== C5orf63, Glutaredoxin-like protein C5orf63 in Homo sapiens ==

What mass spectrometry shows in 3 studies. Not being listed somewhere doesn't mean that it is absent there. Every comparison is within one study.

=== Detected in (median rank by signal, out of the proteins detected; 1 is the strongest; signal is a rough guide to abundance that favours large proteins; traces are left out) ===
  temporal artery	rank 2100 of 4200 (1 study)
  occipital artery	rank 2400 of 4200 (1 study)
  iPSC-derived cardiomyocytes	rank 3900 of 6000 (1 study)

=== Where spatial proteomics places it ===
  nucleus	NCI-H1975 cells
  mitochondrion	NCI-H2009 cells